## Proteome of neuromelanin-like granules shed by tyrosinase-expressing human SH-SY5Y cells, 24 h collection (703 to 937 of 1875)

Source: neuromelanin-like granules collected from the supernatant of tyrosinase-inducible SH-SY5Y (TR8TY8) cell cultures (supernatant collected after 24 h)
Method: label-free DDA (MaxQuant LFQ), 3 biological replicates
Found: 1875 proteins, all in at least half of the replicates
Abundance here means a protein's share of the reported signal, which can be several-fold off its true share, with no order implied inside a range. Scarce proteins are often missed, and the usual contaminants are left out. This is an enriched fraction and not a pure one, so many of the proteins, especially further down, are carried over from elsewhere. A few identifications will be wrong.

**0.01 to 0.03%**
Gene name,Name,Usual location
ACAA2,"3-ketoacyl-CoA thiolase, mitochondrial",mitochondrion
ACAD9,"Complex I assembly factor ACAD9, mitochondrial",mitochondrion
ACADVL,"Very long-chain specific acyl-CoA dehydrogenase, mitochondrial",mitochondrion
ACTN4,Alpha-actinin-4,nucleus and cytoplasm
ADPGK,ADP-dependent glucokinase,secreted
AFG3L2,Mitochondrial inner membrane m-AAA protease component AFG3L2,mitochondrion
AIFM1,"Apoptosis-inducing factor 1, mitochondrial",mitochondrion and cytoplasm
AIMP1,Aminoacyl tRNA synthase complex-interacting multifunctional protein 1,nucleus and cytoplasm
AIMP2,Aminoacyl tRNA synthase complex-interacting multifunctional protein 2,cytoplasm and cytosol
ALDH18A1,Delta-1-pyrroline-5-carboxylate synthase,mitochondrion
ANXA2/ANXA2P2,Annexin A2,secreted and extracellular space
ANXA4,Annexin A4,zymogen granule membrane
APEX1,DNA repair nuclease/redox regulator APEX1,nucleus and nucleolus
APOOL,MICOS complex subunit MIC27,mitochondrion
ARL10,ADP-ribosylation factor-like protein 10,
ARL6IP5,PRA1 family protein 3,endoplasmic reticulum and cell membrane
ARPC2,Actin-related protein 2/3 complex subunit 2,cytoplasm and cytoskeleton
ARPC3,Actin-related protein 2/3 complex subunit 3,cytoplasm and cytoskeleton
ATP6AP1,V-type proton ATPase subunit S1,endoplasmic reticulum and cytoplasmic vesicle
ATP6V0A1,V-type proton ATPase 116 kDa subunit a 1,cytoplasmic vesicle and clathrin-coated vesicle membrane
BCL2,Apoptosis regulator Bcl-2,mitochondrion and nucleus
BRIX1,Ribosome biogenesis protein BRX1 homolog,nucleus and nucleolus
BTF3,Transcription factor BTF3,cytoplasm and nucleus
BZW1,eIF5-mimic protein 2,
CACNA2D1,Voltage-dependent calcium channel subunit alpha-2/delta-1,membrane and cell membrane
CAND1,Cullin-associated NEDD8-dissociated protein 1,cytoplasm and nucleus
CAP1,Adenylyl cyclase-associated protein 1,cell membrane
CAPZA2,F-actin-capping protein subunit alpha-2,
CAPZB,F-actin-capping protein subunit beta,cytoplasm and cytoskeleton
CBS,Cystathionine beta-synthase,cytoplasm and nucleus
CBX5,Chromobox protein homolog 5,nucleus and chromosome
CCDC51,Mitochondrial potassium channel,mitochondrion
CDIPT,CDP-diacylglycerol--inositol 3-phosphatidyltransferase,endoplasmic reticulum and cell membrane
CHMP4B,Charged multivesicular body protein 4b,cytoplasm and cytosol
CHMP5,Charged multivesicular body protein 5,cytoplasm and cytosol
CHP1,Calcineurin B homologous protein 1,nucleus and cytoplasm
CIRBP,Cold-inducible RNA-binding protein,nucleus and nucleoplasm
CLGN,Calmegin,endoplasmic reticulum
CLPTM1L,Lipid scramblase CLPTM1L,endoplasmic reticulum
COLGALT1,Procollagen galactosyltransferase 1,endoplasmic reticulum
COPA,Coatomer subunit alpha,cytoplasm and Golgi
COPB1,Coatomer subunit beta,cytoplasm and Golgi
COPB2,Coatomer subunit beta',cytoplasm and cytosol
COPE,Coatomer subunit epsilon,cytoplasm and Golgi
COPS5,COP9 signalosome complex subunit 5,cytoplasm and cytosol
COPS6,COP9 signalosome complex subunit 6,nucleus and cytoplasm
COPZ1,Coatomer subunit zeta-1,cytoplasm and Golgi
CRYZ,Quinone oxidoreductase,cytoplasm
DAD1,Dolichyl-diphosphooligosaccharide--protein glycosyltransferase subunit DAD1,endoplasmic reticulum
DCTN2,Dynactin subunit 2,cytoplasm and cytoskeleton
DDRGK1,DDRGK domain-containing protein 1,endoplasmic reticulum
DDX1,ATP-dependent RNA helicase DDX1,nucleus and cytoplasm
DDX23,Probable ATP-dependent RNA helicase DDX23,nucleus and chromosome
DDX6,Probable ATP-dependent RNA helicase DDX6,cytoplasm and p-body
DERA,Deoxyribose-phosphate aldolase,cytoplasm and cytoplasmic granule
DERL2,Derlin-2,endoplasmic reticulum
DNAJA2,DnaJ homolog subfamily A member 2,membrane
DNAJC11,DnaJ homolog subfamily C member 11,mitochondrion
DUT,"Deoxyuridine 5'-triphosphate nucleotidohydrolase, mitochondrial",nucleus and mitochondrion
DYNC1LI1,Cytoplasmic dynein 1 light intermediate chain 1,cytoplasm and chromosome
EEF1E1,Eukaryotic translation elongation factor 1 epsilon-1,cytoplasm and cytosol
EIF1AX/EIF1AY,"Eukaryotic translation initiation factor 1A, X-chromosomal",cytoplasm
EIF3D,Eukaryotic translation initiation factor 3 subunit D,cytoplasm
EIF3H,Eukaryotic translation initiation factor 3 subunit H,cytoplasm
EIF3M,Eukaryotic translation initiation factor 3 subunit M,cytoplasm
EIF6,Eukaryotic translation initiation factor 6,cytoplasm and nucleus
ELAVL1,ELAV-like protein 1,cytoplasm and nucleus
ELOB,Elongin-B,nucleus
EMD,Emerin,nucleus
EPHX1,Epoxide hydrolase 1,microsome membrane and endoplasmic reticulum
EWSR1,RNA-binding protein EWS,nucleus and cytoplasm
EXOSC2,Exosome complex component RRP4,cytoplasm and nucleus
EXOSC4,Exosome complex component RRP41,cytoplasm and nucleus
EXOSC6,Exosome complex component MTR3,cytoplasm and nucleus
FDFT1,Squalene synthase,endoplasmic reticulum
FIS1,Mitochondrial fission 1 protein,mitochondrion and peroxisome
FKBP10,Peptidyl-prolyl cis-trans isomerase FKBP10,endoplasmic reticulum
FUBP1,Far upstream element-binding protein 1,nucleus
GALNT2,Polypeptide N-acetylgalactosaminyltransferase 2,Golgi and secreted
GAR1,H/ACA ribonucleoprotein complex subunit 1,nucleus and nucleolus
GDI1,Rab GDP dissociation inhibitor alpha,cytoplasm and Golgi
GDI2,Rab GDP dissociation inhibitor beta,cytoplasm and membrane
GET3,ATPase GET3,cytoplasm and endoplasmic reticulum
GNAQ,Guanine nucleotide-binding protein G(q) subunit alpha,cell membrane and Golgi
GOLIM4,Golgi integral membrane protein 4,Golgi and endosome membrane
GOLT1B,Vesicle transport protein GOT1B,Golgi
GPI,Glucose-6-phosphate isomerase,cytoplasm and secreted
GPX7,Glutathione peroxidase 7,secreted
GTPBP4,GTP-binding protein 4,nucleus and nucleolus
HARS2,"Histidine--tRNA ligase, mitochondrial",mitochondrion
HDGF,Hepatoma-derived growth factor,nucleus and cytoplasm
HK2,Hexokinase-2,mitochondrion and cytoplasm
HMGB2,High mobility group protein B2,nucleus and chromosome
HNRNPUL1,Heterogeneous nuclear ribonucleoprotein U-like protein 1,nucleus
HNRNPUL2,Heterogeneous nuclear ribonucleoprotein U-like protein 2,nucleus
HPRT1,Hypoxanthine-guanine phosphoribosyltransferase,cytoplasm
HSPH1,Heat shock protein 105 kDa,cytoplasm
IARS1,"Isoleucine--tRNA ligase, cytoplasmic",cytoplasm and cytosol
ILVBL,2-hydroxyacyl-CoA lyase 2,endoplasmic reticulum
ITGA1,Integrin alpha-1,membrane
JAM3,Junctional adhesion molecule C,cell membrane and cell junction
KARS1,Lysine--tRNA ligase,cytoplasm and cytosol
KDSR,3-ketodihydrosphingosine reductase,endoplasmic reticulum
KPNA2,Importin subunit alpha-1,cytoplasm and nucleus
KTN1,Kinectin,endoplasmic reticulum
LAMB1,Laminin subunit beta-1,secreted and extracellular space
LAMTOR3,Ragulator complex protein LAMTOR3,late endosome membrane
LCLAT1,Lysocardiolipin acyltransferase 1,endoplasmic reticulum
LEMD2,LEM domain-containing protein 2,nucleus and cytoplasm
LGALS1,Galectin-1,secreted and extracellular space
LMAN2L,VIP36-like protein,endoplasmic reticulum and Golgi
MAGED2,Melanoma-associated antigen D2,
MAOA,Amine oxidase [flavin-containing] A,mitochondrion
MCM6,DNA replication licensing factor MCM6,nucleus and chromosome
MCM7,DNA replication licensing factor MCM7,nucleus and chromosome
ME2,"NAD-dependent malic enzyme, mitochondrial",mitochondrion
MFGE8,Lactadherin,membrane and secreted
MGST3,"Glutathione S-transferase 3, mitochondrial",mitochondrion
MOV10,Helicase MOV-10,cytoplasm and p-body
MRPL15,Large ribosomal subunit protein uL15m,mitochondrion
MRPL23,Large ribosomal subunit protein uL23m,mitochondrion
MRPL44,Large ribosomal subunit protein mL44,mitochondrion
MSI2,RNA-binding protein Musashi homolog 2,cytoplasm
MTCH2,Mitochondrial carrier homolog 2,mitochondrion
MTDH,Protein LYRIC,endoplasmic reticulum and nucleus
MTX1,Metaxin-1,membrane and mitochondrion
NAPA,Alpha-soluble NSF attachment protein,cell membrane
NARS1,"Asparagine--tRNA ligase, cytoplasmic",cytoplasm
NAT10,RNA cytidine acetyltransferase,nucleus and nucleolus
NCAM1,Neural cell adhesion molecule 1,cell membrane and secreted
NDUFA11,NADH dehydrogenase [ubiquinone] 1 alpha subcomplex subunit 11,mitochondrion
NDUFB3,NADH dehydrogenase [ubiquinone] 1 beta subcomplex subunit 3,mitochondrion
NDUFB5,"NADH dehydrogenase [ubiquinone] 1 beta subcomplex subunit 5, mitochondrial",mitochondrion
NENF,Neudesin,secreted and extracellular space
NIFK,MKI67 FHA domain-interacting nucleolar phosphoprotein,nucleus and nucleolus
NOLC1,Nucleolar and coiled-body phosphoprotein 1,nucleus and nucleolus
NOP2,28S rRNA (cytosine(4447)-C(5))-methyltransferase,nucleus and nucleolus
NUCB2,Nucleobindin-2,Golgi and membrane
NUMA1,Nuclear mitotic apparatus protein 1,nucleus and nucleoplasm
PA2G4,Proliferation-associated protein 2G4,cytoplasm and nucleus
PABPC4,Polyadenylate-binding protein 4,cytoplasm
PABPN1,Polyadenylate-binding protein 2,nucleus and cytoplasm
PAFAH1B1,Platelet-activating factor acetylhydrolase IB subunit beta,cytoplasm and cytoskeleton
PCBP1,Poly(rC)-binding protein 1,nucleus and cytoplasm
PELP1,"Proline-, glutamic acid- and leucine-rich protein 1",nucleus and nucleolus
PFDN2,Prefoldin subunit 2,nucleus and cytoplasm
PFKP,"ATP-dependent 6-phosphofructokinase, platelet type",cytoplasm
PIGK,GPI-anchor transamidase,endoplasmic reticulum
PIGS,GPI-anchor transamidase component PIGS,endoplasmic reticulum
PIGT,GPI-anchor transamidase component PIGT,endoplasmic reticulum
POFUT1,GDP-fucose protein O-fucosyltransferase 1,endoplasmic reticulum
POGLUT1,Protein O-glucosyltransferase 1,endoplasmic reticulum
POLR2E,"DNA-directed RNA polymerases I, II, and III subunit RPABC1",nucleus and nucleolus
POLR2H,"DNA-directed RNA polymerases I, II, and III subunit RPABC3",nucleus and nucleolus
POR,NADPH--cytochrome P450 reductase,endoplasmic reticulum
PPA1,Inorganic pyrophosphatase,cytoplasm
PSIP1,PC4 and SFRS1-interacting protein,nucleus
PSMA2,Proteasome subunit alpha type-2,cytoplasm and nucleus
PSMA4,Proteasome subunit alpha type-4,cytoplasm and nucleus
PSMA5,Proteasome subunit alpha type-5,cytoplasm and nucleus
PSMB3,Proteasome subunit beta type-3,cytoplasm and nucleus
PSMB4,Proteasome subunit beta type-4,cytoplasm and nucleus
PSMC6,26S proteasome regulatory subunit 10B,cytoplasm and nucleus
PSME3,Proteasome activator complex subunit 3,nucleus and cytoplasm
PURB,Transcriptional regulator protein Pur-beta,nucleus
PXDN,Peroxidasin homolog,secreted and extracellular space
RAB21,Ras-related protein Rab-21,endoplasmic reticulum and Golgi
RAB3A,Ras-related protein Rab-3A,cytoplasm and cytosol
RAB8A,Ras-related protein Rab-8A,cell membrane and Golgi
RARS1,"Arginine--tRNA ligase, cytoplasmic",cytoplasm and cytosol
RBM25,RNA-binding protein 25,nucleus and cytoplasm
RDH11,Retinol dehydrogenase 11,endoplasmic reticulum
RER1,Protein RER1,Golgi
RMND1,Required for meiotic nuclear division protein 1 homolog,mitochondrion
RPA2,Replication protein A 32 kDa subunit,nucleus and pml body
RPL30,Large ribosomal subunit protein eL30,cytoplasm
RPL32,Large ribosomal subunit protein eL32,cytoplasm
RPL36,Large ribosomal subunit protein eL36,cytoplasm and cytosol
RPL7L1,Ribosomal protein uL30-like,
RPS12,Small ribosomal subunit protein eS12,cytoplasm and nucleus
RTCB,RNA-splicing ligase RtcB homolog,nucleus and cytoplasm
RUSF1,RUS family member 1,membrane
SACM1L,Phosphatidylinositol-3-phosphatase SAC1,endoplasmic reticulum and Golgi
SCP2,Sterol carrier protein 2,peroxisome and cytoplasm
SDHA,"Succinate dehydrogenase [ubiquinone] flavoprotein subunit, mitochondrial",mitochondrion
SEH1L,Nucleoporin SEH1,chromosome and centromere
SEPTIN11,Septin-11,cytoplasm and cytoskeleton
SEPTIN6,Septin-6,cytoplasm and cytoskeleton
SF3A1,Splicing factor 3A subunit 1,nucleus
SF3A3,Splicing factor 3A subunit 3,nucleus
SF3B1,Splicing factor 3B subunit 1,nucleus
SKIC8,Superkiller complex protein 8,nucleus and cytoplasm
SKP1,S-phase kinase-associated protein 1,
SLC25A15,Mitochondrial ornithine transporter 1,mitochondrion
SMARCA4,SWI/SNF-related matrix-associated actin-dependent regulator of chromatin subfamily A member 4,nucleus
SMARCC2,SWI/SNF complex subunit SMARCC2,nucleus
SMARCE1,SWI/SNF-related matrix-associated actin-dependent regulator of chromatin subfamily E member 1,nucleus
SMC1A,Structural maintenance of chromosomes protein 1A,nucleus and chromosome
SND1,Staphylococcal nuclease domain-containing protein 1,cytoplasm and nucleus
SNRNP40,U5 small nuclear ribonucleoprotein 40 kDa protein,nucleus
SNRPA,U1 small nuclear ribonucleoprotein A,nucleus
SNRPA1,U2 small nuclear ribonucleoprotein A',nucleus
SON,Protein SON,nucleus
SPTAN1,"Spectrin alpha chain, non-erythrocytic 1",cytoplasm and cytoskeleton
SPTBN1,"Spectrin beta chain, non-erythrocytic 1",cytoplasm and cytoskeleton
SPTLC1,Serine palmitoyltransferase 1,endoplasmic reticulum
SRPRB,Signal recognition particle receptor subunit beta,endoplasmic reticulum
SRRM2,Serine/arginine repetitive matrix protein 2,nucleus
STARD3NL,STARD3 N-terminal-like protein,late endosome membrane
STIP1,Stress-induced-phosphoprotein 1,cytoplasm and nucleus
STRAP,Serine-threonine kinase receptor-associated protein,cytoplasm and nucleus
SUMF2,Inactive C-alpha-formylglycine-generating enzyme 2,endoplasmic reticulum
TARDBP,TAR DNA-binding protein 43,nucleus and cytoplasm
THEM6,Protein THEM6,secreted
TIMM50,Mitochondrial import inner membrane translocase subunit TIM50,mitochondrion and nucleus
TKT,Transketolase,
TLN1,Talin-1,cell projection and ruffle membrane
TMTC3,Protein O-mannosyl-transferase TMTC3,membrane and endoplasmic reticulum
TMX2,Thioredoxin-related transmembrane protein 2,endoplasmic reticulum and mitochondrion
TMX4,Thioredoxin-related transmembrane protein 4,nucleus and endoplasmic reticulum
TNPO1,Transportin-1,cytoplasm and nucleus
TOP2A,DNA topoisomerase 2-alpha,cytoplasm and nucleus
TRAP1,"Heat shock protein 75 kDa, mitochondrial",mitochondrion
TSN,Translin,cytoplasm and nucleus
TSNAX,Translin-associated protein X,cytoplasm and perinuclear region
UBXN1,UBX domain-containing protein 1,cytoplasm
UGDH,UDP-glucose 6-dehydrogenase,
UQCRB,Cytochrome b-c1 complex subunit 7,mitochondrion
USP39,Ubiquitin carboxyl-terminal hydrolase 39,nucleus
USP5,Ubiquitin carboxyl-terminal hydrolase 5,cytoplasm and stress granule
VARS1,Valine--tRNA ligase,
VPS26A,Vacuolar protein sorting-associated protein 26A,cytoplasm and endosome membrane
VPS35,Vacuolar protein sorting-associated protein 35,cytoplasm and membrane
YWHAB,14-3-3 protein beta/alpha,cytoplasm and melanosome
ZNF207,BUB3-interacting and GLEBS motif-containing protein ZNF207,nucleus and chromosome